== MIB1 (E3 ubiquitin-protein ligase MIB1) in Homo sapiens ==

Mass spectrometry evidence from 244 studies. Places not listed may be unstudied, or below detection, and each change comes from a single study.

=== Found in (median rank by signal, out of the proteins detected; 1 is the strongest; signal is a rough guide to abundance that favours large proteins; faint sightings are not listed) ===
  blastocyst | no. 53 of 5800 (1 study)
  germinal vesicle oocytes | no. 240 of 6000 (1 study)
  2-cell embryo | no. 490 of 6100 (1 study)
  myotubes | no. 540 of 4800 (1 study)
  Flp-In 293 cells | no. 900 of 7700 (1 study)
  pelvis bone marrow | no. 1200 of 5500 (1 study)
  vertebra bone marrow | no. 1600 of 5400 (1 study)
  KBM-7 cells | no. 2100 of 7500 (1 study)
  skull | no. 1700 of 5100 (1 study)
  K029A cells | no. 2000 of 6600 (1 study)
  HEK293 Flp-In cells | no. 2500 of 8400 (1 study)
  vertebra | no. 2100 of 5700 (1 study)
  Ewing sarcoma cells | no. 2400 of 7300 (1 study)
  RC-K8 cells | no. 2500 of 7800 (1 study)
  kidney tubular epithelial cells | no. 2800 of 9200 (1 study)
  foreskin fibroblasts | no. 2500 of 7200 (1 study)
  THP-1 macrophages (Homo sapiens with Vaccinia virus) | no. 2500 of 7200 (1 study)
  blood | no. 1700 of 3400 (1 study)
  valve interstitial cells | no. 2600 of 7600 (1 study)
  JJN-3 cells | no. 2800 of 8400 (1 study)
  embryoid bodies | no. 2600 of 7200 (1 study)
  HaCaT cells (Homo sapiens with Human alphaherpesvirus 1) | no. 2600 of 6600 (1 study)
  mesenchymal stem cells | no. 2700 of 6900 (2 studies, 2100 to 3300)
  umbilical vein endothelial cells | no. 2700 of 6500 (1 study)
  1321N1 cells | no. 3600 of 11000 (1 study)
  NCI-H929 cells | no. 3200 of 8500 (1 study)
  OPM-2 cells | no. 3100 of 8100 (1 study)
  BT-20 cells | no. 3100 of 8100 (1 study)
  mesangial cells | no. 2900 of 6800 (1 study)
  LP-1 cells | no. 3200 of 8100 (1 study)
  prefrontal cortex | no. 3300 of 8500 (1 study)
  pelvis | no. 2700 of 5400 (1 study)
  BT-549 cells | no. 3100 of 7200 (2 studies, 2400 to 3800)
  iPSC-derived neural cells | no. 3300 of 8300 (1 study)
  LM2 cells | no. 3100 of 7400 (1 study)
  OCI-Ly1 cells | no. 3300 of 7900 (1 study)
  MCF7 and T47D cells | no. 3200 of 7400 (1 study)
  MD55A3 cells | no. 3300 of 7700 (1 study)
  cancer cell lines | no. 3200 of 7300 (1 study)
  HFFF-TERT fibroblasts (Homo sapiens with Human betaherpesvirus 5) | no. 3200 of 7000 (2 studies, 2200 to 4100)
  HAP1 cells | no. 3400 of 8100 (4 studies, 1000 to 5000)
  1BR3-hTERT cells | no. 3300 of 7400 (1 study)
  SNU-423 cells | no. 3200 of 6600 (1 study)
  SKOV3-IP1 cells | no. 3100 of 6300 (1 study)
  TIG-3 cells | no. 3200 of 6700 (1 study)
  fibroblasts (Homo sapiens with Murine respirovirus) | no. 3500 of 7300 (1 study)
  embryonic stem cells | no. 3900 of 9300 (2 studies, 3600 to 4200)
  SNU-387 cells | no. 3200 of 6300 (2 studies, 2400 to 4000)
  EBC-1 cells | no. 3400 of 7100 (1 study)
  GAMG cells | no. 3300 of 6600 (1 study)
  head and neck squamous cell carcinoma tumor | no. 4000 of 9200 (1 study)
  bronchial epithelial cells (Homo sapiens with Severe acute respiratory syndrome coronavirus 2) | no. 3100 of 5400 (1 study)
  cerebral organoids | no. 3600 of 7300 (2 studies, 2300 to 4800)
  ARPE-19 cells | no. 3800 of 8300 (1 study)
  N/TERT-1 keratinocytes | no. 3500 of 6900 (1 study)
  bronchial epithelial cells (Homo sapiens with Severe acute respiratory syndrome-related coronavirus) | no. 3200 of 5400 (1 study)
  urothelial cells (Homo sapiens with BK polyomavirus) | no. 3700 of 7500 (1 study)
  MDA-MB-231 cells | no. 3800 of 7700 (7 studies, 1800 to 5200)
  RKO cells | no. 3600 of 7100 (2 studies, 3000 to 4300)
  fibroblasts | no. 3500 of 6800 (3 studies, 170 to 4100)
  hTERT RPE-1 cells | no. 3800 of 7800 (2 studies, 3100 to 4500)
  AsPC-1 cells | no. 3500 of 6700 (1 study)
  MDA-MB-468 cells | no. 4500 of 11000 (1 study)
  urothelial cells | no. 3800 of 7500 (1 study)
  soleus muscle | no. 3400 of 5800 (1 study)
  MM.1S cells | no. 3700 of 7000 (3 studies, 3600 to 4400)
  SW1990 cells | no. 3700 of 7000 (1 study)
  HCT116 cells | no. 4000 of 7800 (5 studies, 3100 to 5100)
  K562 cells | no. 3900 of 7600 (10 studies, middle half 3600 to 4400)
  D283 Med cells | no. 4400 of 9600 (1 study)
  NCI-H292 cells | no. 3500 of 6000 (1 study)
  LS180 cells | no. 4800 of 11000 (1 study)
  SW620 cells | no. 3900 of 7200 (2 studies, 3600 to 4200)
  cultured cancer cells | no. 4200 of 8300 (1 study)
  bronchial epithelial cells | no. 3500 of 5500 (1 study)
  tumor | no. 3700 of 6200 (1 study)
  Hs 578T cells | no. 3500 of 5500 (1 study)
  SK-MEL-28 cells | no. 4900 of 11000 (1 study)
  renal proximal tubular epithelial cells | no. 4100 of 7500 (1 study)
  induced neurons | no. 4100 of 7600 (3 studies, 3500 to 4300)
  Panc 10.05 cells | no. 3500 of 5500 (1 study)
  SCaBER cells | no. 3500 of 5400 (1 study)
  pancreatic cancer cells | no. 3800 of 6300 (1 study)
  HaCaT cells | no. 4400 of 8400 (3 studies, 2500 to 6200)
  renal proximal tubular epithelial cells (Homo sapiens with BK polyomavirus) | no. 4200 of 7500 (1 study)
  VL-17A cells | no. 3800 of 6100 (1 study)
  dermal microvascular endothelial cells | no. 3900 of 6500 (1 study)
  NALM-6 cells | no. 4400 of 8100 (1 study)
  COR-L24 cells | no. 4500 of 8500 (1 study)
  HT-1080 cells | no. 4500 of 8500 (2 studies, 4300 to 4700)
  cholangiocytes | no. 4300 of 7500 (1 study)
  NCI-H660 cells | no. 4800 of 9500 (1 study)
  SU.86.86 cells | no. 4400 of 7900 (1 study)
  A431 cells | no. 4400 of 8000 (2 studies, 4100 to 4800)
  HMy2.C1R cells | no. 4400 of 7700 (1 study)
  proximal tubular epithelial cells | no. 4000 of 6400 (1 study)
  osteoblasts | no. 4200 of 7100 (1 study)
  U2OS cells | no. 4200 of 7000 (6 studies, 2300 to 6600)
  CD4+ T cells | no. 4400 of 7700 (2 studies, 3900 to 5000)
  Hep3B2.1-7 cells | no. 4100 of 6600 (1 study)
  HPAC cells | no. 4000 of 6100 (1 study)
  LNCaP cells | no. 4800 of 8800 (1 study)
  MEL202 R625G-DEG cells | no. 4500 of 7900 (1 study)
  HEK293 cells | no. 4400 of 7500 (15 studies, middle half 4100 to 4900)
  HFFF-TERT fibroblasts (Homo sapiens with human cytomegalovirus) | no. 3900 of 5800 (1 study)
  PC-3 cells | no. 4400 of 7600 (3 studies, 4200 to 4500)
  U937 cells | no. 4300 of 7300 (1 study)
  HFFF2 cells | no. 4200 of 6700 (1 study)
  T47D cells | no. 4200 of 6900 (1 study)
  Huh7 cells | no. 4500 of 7800 (6 studies, 3900 to 5400)
  A-498 cells | no. 4400 of 7400 (1 study)
  Flp-In T-REx 293 cells | no. 4700 of 8300 (1 study)
  bone marrow mesenchymal stem cells | no. 4300 of 7100 (1 study)
  fibroblasts (Homo sapiens with Human betaherpesvirus 5) | no. 4300 of 6900 (1 study)
  HepG2 cells | no. 4700 of 8200 (4 studies, 3800 to 6600)
  SUM159PT cells | no. 4500 of 7200 (1 study)
  Jurkat cells | no. 4600 of 7500 (3 studies, 2800 to 5200)
  A375 cells | no. 4900 of 8500 (2 studies, 4200 to 5500)
  induced pluripotent stem cells | no. 4700 of 7900 (6 studies, 2800 to 6600)
  HEK293T cells | no. 4600 of 7500 (10 studies, middle half 3600 to 5200)
  T-REx-293 cells | no. 5000 of 8900 (1 study)
  PANC-1 cells | no. 4300 of 6600 (3 studies, 3000 to 5400)
  glioma stem cells | no. 4900 of 8500 (2 studies, 4600 to 5200)
  giant cell tumor of bone cells | no. 4500 of 7000 (1 study)
  LS1034 cells | no. 4700 of 7900 (1 study)
  MIA PaCa-2 cells | no. 4400 of 6900 (4 studies, 3200 to 4800)
  22Rv1 cells | no. 4600 of 7300 (1 study)
  MCF7 cells | no. 4800 of 7900 (8 studies, middle half 3800 to 5000)
  KYSE-270 cells | no. 5000 of 8300 (1 study)
  iPSC-derived neuronal cells | no. 4800 of 7600 (1 study)
  SEM cells | no. 5000 of 8100 (1 study)
  osteosarcoma cells | no. 4700 of 7100 (1 study)
  dermal fibroblasts | no. 4700 of 7100 (2 studies, 3700 to 5700)
  neural progenitor cells | no. 4800 of 7500 (2 studies, 4800 to 4900)
  SH-SY5Y cells | no. 5300 of 9000 (6 studies, 3600 to 6600)
  SW1463 cells | no. 5200 of 8600 (1 study)
  A549 cells | no. 5000 of 8100 (6 studies, 3000 to 6200)
  thoracic aorta | no. 4600 of 6800 (1 study)
  Mast97 cells | no. 5300 of 8700 (1 study)
  trophectoderm-like cells | no. 5300 of 8600 (1 study)
  synovial membrane | no. 4800 of 7000 (1 study)
  NCI-H2030 cells | no. 5100 of 7900 (1 study)
  Calu-3 cells (Homo sapiens with Severe acute respiratory syndrome coronavirus 2) | no. 5000 of 7400 (1 study)
  A549 cells (Homo sapiens with Influenza A virus) | no. 5400 of 8800 (2 studies, 5400 to 5500)
  retinal pigment epithelium | no. 4900 of 7100 (1 study)
  THP-1 cells | no. 4900 of 7100 (1 study)
  endothelial colony forming cells | no. 5300 of 8300 (1 study)
  iPSC-derived neurons | no. 5300 of 8200 (2 studies, 5200 to 5300)
  NCI-H1975 cells | no. 5200 of 7900 (1 study)
  MAST109 cells | no. 5500 of 8700 (1 study)
  SNU-C5 cells | no. 5200 of 8000 (1 study)
  HT-29 cells | no. 5600 of 9100 (3 studies, 2200 to 6300)
  SK-MEL-2 cells | no. 5300 of 8000 (1 study)
  NCI-H1568 cells | no. 5000 of 7200 (1 study)
  MEG-01 cells | no. 5100 of 7400 (1 study)
  SNU-C5 cells (Homo sapiens with Escherichia coli) | no. 5700 of 9100 (1 study)
  LPS141 cells | no. 5400 of 8200 (1 study)
  SW480 cells | no. 5500 of 8500 (3 studies, 3900 to 5900)
  iPSC-derived dopaminergic neurons | no. 5600 of 8800 (1 study)
  iPSC-derived cardiomyocytes | no. 6300 of 11000 (1 study)
  PSN1 cells | no. 5800 of 8900 (1 study)
  lymphoma cell lines | no. 5900 of 9100 (1 study)
  lentoid bodies | no. 5800 of 8700 (1 study)
  KCNR cells | no. 5900 of 8700 (1 study)
  Merkel cell carcinoma xenograft tumor (Homo sapiens with Mus musculus) | no. 6600 of 11000 (1 study)

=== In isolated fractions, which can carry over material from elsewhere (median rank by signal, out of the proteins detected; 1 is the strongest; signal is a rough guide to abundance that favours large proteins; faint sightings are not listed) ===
  U2OS cells, SDS-insoluble fraction | no. 90 of 1000 (1 study)
  HEK293 cells, polysome fractions 11-20 | no. 500 of 2300 (1 study)
  HEK293 cells, polysome fractions 9-10 | no. 790 of 2900 (1 study)
  fibroblasts, organelles (Homo sapiens with Murine respirovirus) | no. 1500 of 6700 (1 study)
  RPE1 cells, chromatin | no. 1300 of 4600 (1 study)
  fibroblasts, organelles | no. 1600 of 6700 (1 study)

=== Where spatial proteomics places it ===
  centrosome | HEK293 cells
  Golgi apparatus, including endosome and lysosome (UniProt gives cytoplasm and cytoskeleton) | HCC827 cells, NCI-H322 cells

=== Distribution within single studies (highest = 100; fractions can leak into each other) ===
  COR-L24 cells 100, SU.86.86 cells 89, KYSE-270 cells 55, TT cells 35
  PANC-1 cells 100, MIA PaCa-2 cells 81, AsPC-1 cells 78, SW1990 cells 65, down to HPAC cells 53
  fractions of neural stem cells: nucleus 100, whole 71, cytosol 16
  fractions of HEK293T cells: microsomes 100, SEC61b-positive ER membrane vesicles 41, whole 36

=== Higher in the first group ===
  EBV infection (2 days) vs uninfected — primary B cells isolated from human peripheral blood and cultured — 1.6x (n=3)
  EBV infection (4 days) vs uninfected — primary B cells isolated from human peripheral blood and cultured — 1.7x (n=3)
  EBV infection (7 days) vs uninfected — primary B cells isolated from human peripheral blood and cultured — 1.6x (n=3)
  EBV infection (14 days) vs uninfected — primary B cells isolated from human peripheral blood and cultured — 1.6x (n=3)
  EBV infection (28 days) vs uninfected — primary B cells isolated from human peripheral blood and cultured — 1.7x (n=3)
  BRG1 knockout after 8 months vs early time point — human HCT116 colorectal cancer cells — 1.4x (n=2)
  MG132 vs untreated, in wild type — mitochondria isolated from human HEK293 cells — 2.2x (n=3)
  OX40L overexpression vs wild type — human HEK293T cells — quantified only in OX40L cells (n=4)
  LYSET knockout vs wild type — lysosomes purified from human HEK293T cells — 4.7x (n=3)
  MG132 (from 2 h after infection) vs no MG132, in vaccinia virus infection at 12 h — human HFFF-TERT fibroblasts — 1.4x (n=3)
  25 µM mitragynine (24 h) vs DMSO vehicle — human HT-29 colorectal adenocarcinoma cells — 2.1x (n=5)
  50 µM mitragynine (24 h) vs DMSO vehicle — human HT-29 colorectal adenocarcinoma cells — 2x (n=5)
  day 1 vs day 0 of neuronal differentiation — H9 human embryonic stem cells differentiating into induced neurons by NGN2 induction — 1.3x (n=2)
  day 2 vs day 0 of neuronal differentiation — H9 human embryonic stem cells differentiating into induced neurons by NGN2 induction — 1.3x (n=2)
  day 4 vs day 0 of neuronal differentiation — H9 human embryonic stem cells differentiating into induced neurons by NGN2 induction — 1.8x (n=2)
  day 6 vs day 0 of neuronal differentiation — H9 human embryonic stem cells differentiating into induced neurons by NGN2 induction — 1.6x (n=2); this study has 3 more such comparisons
  day 3 of neuronal differentiation vs undifferentiated iPSCs — human KOLF2.1J iPSCs differentiated into neurons in culture — 1.8x (n=5)
  ATP6V1E1 knockdown vs non-targeting control — lysosomes isolated by Lyso-IP from human K562 CRISPRi cells (total lysosomal extract) — 1.4x (n=3)
  day 10 vs day 1 of differentiation, without IGF1 — primary human myotubes differentiated in culture from skeletal muscle myoblasts in serum-free medium — 4.4x (n=4)
  day 10 vs day 1 of differentiation, with IGF1 — primary human myotubes differentiated in culture from skeletal muscle myoblasts in serum-free medium — 2x (n=4)
  3 nM carfilzomib (16 h) vs DMSO — human OPM2 multiple myeloma cells — 1.5x (n=3)
  PC3 prostate cancer cells vs benign RWPE-1 cells, both in MEM — human PC3 prostate cancer cells vs human RWPE-1 benign prostate epithelial cells — 1.6x (n=3)
  day 18 vs day 0 of neuronal induction, 3D culture — human ReNcell neural stem cells differentiated into neurons — 1.4x (n=2)
  palbociclib alone (enlarged) vs palbociclib plus Torin1 for 6 days — human RPE1 cells arrested in G1 with palbociclib — 1.3x (n=3)
  enlarged cells vs contact-inhibited cells, both in palbociclib for 6 days — human RPE1 cells arrested in G1 with palbociclib — 1.4x (n=3)

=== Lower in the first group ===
  CR-1-31-B (10 nM, 36 h) vs DMSO — human A375 melanoma cells — 1.7x (n=4)
  120 days of differentiation vs undifferentiated stem cells — human neocortex-derived neuroepithelial stem cell cultures — 2x (n=2)
  DMAC1 knockout vs wild type — human HEK293T cells — quantified only in wild type (n=3)
  narciclasine (24 h) vs DMSO — human HMC3 microglial cells — 1.9x (n=3)
  induced hepatocytes vs iPSCs, both control — induced hepatocytes differentiated from human iPSCs in culture vs human induced pluripotent stem cells — 1.6x (n=5)
  day 14 of neuronal differentiation vs undifferentiated iPSCs — human KOLF2.1J iPSCs differentiated into neurons in culture — 1.8x (n=5)
  day 28 of neuronal differentiation vs undifferentiated iPSCs — human KOLF2.1J iPSCs differentiated into neurons in culture — 1.9x (n=5)
  M1 macrophages vs monocytes — monocyte-derived myeloid cells from healthy human blood donors vs monocytes from healthy human blood donors — 5.2x (n=3)
  M2 macrophages vs monocytes — monocyte-derived myeloid cells from healthy human blood donors vs monocytes from healthy human blood donors — 25x (n=3)
  tamoxifen-resistant (TAMR) vs parental, both serum-starved and unstimulated — human MCF7 breast cancer cells — 1.6x (n=3)
  WEHI-092 (6 h) vs DMSO — human MDA-MB-231 breast cancer cells — 1.5x (n=5)
  IGF1 supplementation vs none, day 7 of differentiation — primary human myotubes differentiated in culture from skeletal muscle myoblasts in serum-free medium — 2.1x (n=4)
  IGF1 supplementation vs none, day 8 of differentiation — primary human myotubes differentiated in culture from skeletal muscle myoblasts in serum-free medium — 1.7x (n=4)
  IGF1 supplementation vs none, day 9 of differentiation — primary human myotubes differentiated in culture from skeletal muscle myoblasts in serum-free medium — 2.1x (n=4)
  IGF1 supplementation vs none, day 10 of differentiation — primary human myotubes differentiated in culture from skeletal muscle myoblasts in serum-free medium — 2x (n=4)
  5 uM brequinar (24 h) vs DMSO — human PaTu-8902 pancreatic cancer cells — 1.3x (n=3)
  5 uM brequinar (7 days) vs DMSO — human PaTu-8902 pancreatic cancer cells — 1.4x (n=3)
  FT671 vs DMSO, undifferentiated — human SH-SY5Y neuroblastoma cells — 2.2x (n=3)
  H2O2 (60 min) vs untreated — chromatin fraction of human U2OS cells — 1.6x (n=4)

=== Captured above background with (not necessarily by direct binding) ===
  MIB1-APEX2 vs APEX2-mKate, both uninfected — streptavidin pull-downs of APEX2 proximity-labelled proteins from MIB1 knockout human Hap1 cells stably expressing APEX2 fusion proteins — 150x (n=3)
  Kir2.1 Δ314-315 mutant BioID vs transmembrane control BioID — BirA*-FLAG bait BioID streptavidin pull-downs from human Flp-In T-REx 293 cells — quantified only in Kir2.1 mutant (n=3)
  GFP-FIP200 pull-down vs GFP alone, complete medium — GFP-Trap pull-downs from doxycycline-induced human Flp-In T-REx 293 cells — 7.5x (n=3)
  GFP-FIP200 pull-down vs GFP alone, EBSS starvation for 2 h — GFP-Trap pull-downs from doxycycline-induced human Flp-In T-REx 293 cells — 3.2x (n=3)
  nsp1-BioID2 pull-down vs BioID2-HA control pull-down — streptavidin pull-downs of biotinylated proteins from human HEK293 cells expressing BioID2 fusions — quantified only in nsp1-BioID2 (n=2)
  APEX2-CFTR WT pull-down vs non-transfected cells — streptavidin pull-downs of biotinylated proteins from human HEK293 cells — quantified only in APEX2-CFTR WT (n=3)
  K57A-Rlig1 pull-down vs bead control, menadione-treated cells — pull-downs with recombinant K57A-Rlig1 from lysates of human HEK293 Rlig1-knockout cells vs pull-downs with beads alone from lysates of human HEK293 Rlig1-knockout cells — quantified only in K57A-Rlig1 (n=3)
  1 uM Rabazi probe vs 1 uM rabeprazole without azide — probe-labelling pull-downs from human HEK293 MSR cells — 4.1x (n=3)
  10 uM Rabazi probe vs 10 uM rabeprazole without azide — probe-labelling pull-downs from human HEK293 MSR cells — 11x (n=3)
  HA-GABARAP-L2 WT pull-down vs HA-only control — anti-HA pull-downs from human HEK293T cells — quantified only in GABARAP-L2 WT (n=3)
  HA-GABARAP-L2 S87/88A pull-down vs HA-only control — anti-HA pull-downs from human HEK293T cells — quantified only in S87/88A (n=3)
  HA-GABARAP-L2 S87/88D pull-down vs HA-only control — anti-HA pull-downs from human HEK293T cells — quantified only in S87/88D (n=3)
  FLAG-GABARAPL1 pull-down vs control — anti-FLAG pull-downs from human HEK293T cells — quantified only in GABARAPL1 WT (n=2)
  PSMA4-BirA* pull-down vs BirA* alone — streptavidin pull-downs from human HEK293T (Flp-In T-REx 293) cells with tetracycline-induced expression of the biotin ligase BirA*, grown with biotin — 3.6x (n=4)
  induced MC089-FLAG pull-down vs empty vector pull-down — anti-FLAG pull-downs from human HEK293T cells — 4.2x (n=4)
  BirA-TRIM2 wild type vs BirA alone, no proteasome inhibitor — streptavidin pull-downs of biotinylated AviTag-ubiquitin from human HEK293T cells co-expressing HA-BirA fusions — 2.2x (n=2)
  CDK5RAP2 pull-down vs no-antibody control, both nocodazole-treated — centrosome-bait immunoprecipitates from iPSC-derived human neural stem cells (day 15) — quantified only in CDK5RAP2 nocodazole (n=4)
  CP110 pull-down vs no-antibody control — centrosome-bait immunoprecipitates from iPSC-derived human neurons (day 40) — quantified only in CP110 (n=4)
  anti-USP15 IP vs IgG IP, both after mitomycin C — immunoprecipitates from human MV4-11 acute myeloid leukemia cells — quantified only in USP15 IP, MMC (n=3)
  StcE E447D pull-down vs unenriched lysate — StcE E447D mucin pull-downs from human OVCAR-3 ovarian cancer cell lysate vs human OVCAR-3 ovarian cancer cell lysate — 280x (n=3)
  MX2-TurboID fusion vs TurboID released from MX2 (T2A control), no interferon — streptavidin pull-downs of biotinylated proteins from human U87-MG cells expressing doxycycline-induced MX2 constructs with TurboID — quantified only in MX2 -IFN (n=4)
  MX2-TurboID fusion vs TurboID released from MX2 (T2A control), both infected with HSV-1 — streptavidin pull-downs of biotinylated proteins from human U87-MG cells expressing doxycycline-induced MX2 constructs with TurboID — 2.8x (n=4)

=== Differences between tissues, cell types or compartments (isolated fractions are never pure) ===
  nuclear fraction vs cytoplasmic fraction — Homo sapiens HEK293F cells — 2.8x higher (n=4)
  microsomes vs cell lysate — human HEK293T cells expressing cleavable epitope-tagged REEP5 — 1.7x higher (n=3)
  microsomes vs cell lysate — human HEK293T cells expressing cleavable epitope-tagged SEC61b — 2.5x higher (n=3)
  nucleus vs cytosol — human neural stem cells — 6x higher (n=4)
  RKO cells vs iPSCs — Homo sapiens — 1.7x lower (n=3)
  skull vs pelvis — Homo sapiens — 1.8x higher (n=15)

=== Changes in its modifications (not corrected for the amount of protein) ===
  K222 ubiquitination (GlyGly-Lys) (Q86YT6): SARS-CoV-2 infection (24 h) vs mock — human A549-ACE2 cells — 1.9x lower (n=4)
  K222 ubiquitination (GlyGly on lysine) (Q86YT6): serpinc1 overexpression vs control lentivirus — human HepG2 cells stably transduced with lentivirus — 2.6x lower (n=3)
  K485 ubiquitylation (GlyGly on lysine) (Q86YT6): atrial fibrillation vs sinus rhythm — left atrial appendage tissue of patients undergoing cardiac valve surgery — 1.9x higher (n=3)
  K749 ubiquitination (GlyGly-Lys) (Q86YT6): SARS-CoV-2 infection (24 h) vs mock — human A549-ACE2 cells — 1.9x lower (n=4)
  S411 phosphorylation (Q86YT6): vvDD-IL2 vaccinia virus infection vs mock — human PANC-1 pancreatic carcinoma cells — 1.7x higher (n=4)
  S416 phosphorylation (Q86YT6): 10% serum (10 min) vs untreated — human DLD-1 cells — 41x higher (n=4)
  S416 phosphorylation (Q86YT6): Salmonella infection (30 min) vs uninfected — human HCT116 cells — 2.3x higher (n=3)
  S416 phosphorylation (Q86YT6): Salmonella infection for 2 h vs 30 min — human HCT116 cells — 1.7x lower (n=3)
  S416 phosphorylation (Q86YT6): brigatinib (2.5 µM, 1 h) vs untreated — human OVCAR-8 ovarian cancer cells — 1.7x lower (n=3)
  S416 phosphorylation (Q86YT6): DYRK1A(WT)-SFB overexpression vs parental — human RPE-1 retinal pigment epithelial cells — 1.5x higher (n=4)
  S416 phosphorylation (Q86YT6): kinase-dead DYRK1A(K188R)-SFB vs wild-type DYRK1A-SFB overexpression — human RPE-1 retinal pigment epithelial cells — 1.7x lower (n=4)
  S416 phosphorylation (Q86YT6): 4 days vs 0 min of differentiation — human pluripotent stem cells differentiating into cerebral organoids — 2.2x higher (n=4)
  S416 phosphorylation (Q86YT6): 8 days vs 0 min of differentiation — human pluripotent stem cells differentiating into cerebral organoids — 1.9x higher (n=4)
  T744 phosphorylation (Q86YT6): 10% serum (10 min) vs untreated — human ML-1 cells — 5.4x lower (n=4)